# Sus scrofa GAPVD1 GTPase activating protein and VPS9 domains 1

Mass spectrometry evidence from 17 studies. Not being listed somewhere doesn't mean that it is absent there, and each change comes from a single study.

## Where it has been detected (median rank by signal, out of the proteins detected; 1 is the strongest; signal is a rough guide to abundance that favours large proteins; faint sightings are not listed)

  anterior pituitary cells | #1300 of 6400 (1 study)
  heart left ventricle | #1100 of 3500 (1 study)
  pancreatic ductal organoids | #2000 of 8300 (1 study)
  caudate nucleus | #1800 of 5100 (1 study)
  pancreas | #2100 of 6500 (2 studies, 1500 to 2600)
  pituitary gland | #2100 of 6400 (1 study)
  lung | #2100 of 6100 (1 study)
  cerebral cortex | #1900 of 4600 (1 study)
  liver | #2100 of 5600 (1 study)
  IPEC-J2 cells | #1300 of 2000 (1 study)
  proximal colon | #1700 of 3500 (1 study)
  kidney | #1700 of 3300 (1 study)
  peripheral blood mononuclear cells | #1600 of 2800 (1 study)
  IPEC-J2 cells (Sus scrofa with Salmonella enterica) | #1400 of 2100 (1 study)
  lung | #2100 of 4600 (1 study)
  left ventricle | #2200 of 5000 (1 study)
  duodenum | #1900 of 3500 (1 study)
  jejunum | #1900 of 3500 (1 study)
  distal colon | #1900 of 3200 (1 study)
  right atrium | #2500 of 5200 (1 study)
  left atrium | #2600 of 5200 (1 study)
  right ventricle | #2600 of 5000 (1 study)
  endometrium | #2800 of 5100 (1 study)
  lung lower lobe | #2200 of 3200 (1 study)